**Tweek, isoform I (tweek) in Drosophila melanogaster**

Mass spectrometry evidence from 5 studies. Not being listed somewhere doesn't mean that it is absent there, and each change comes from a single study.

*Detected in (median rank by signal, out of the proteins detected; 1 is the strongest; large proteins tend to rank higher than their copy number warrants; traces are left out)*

- prepupa: rank 3500 of 6900 (1 study)
- head: rank 3200 of 5300 (3 studies, 1800 to 3600)
- larva: rank 3400 of 5000 (1 study)

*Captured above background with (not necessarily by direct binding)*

- streptavidin pull-downs of biotinylated proteins from flies with pan-neuronal expression of TurboID-Rab2 | active TurboID-Rab2 Q65L vs inactive TurboID-Rab2 S20N | 2.4-fold (n=4)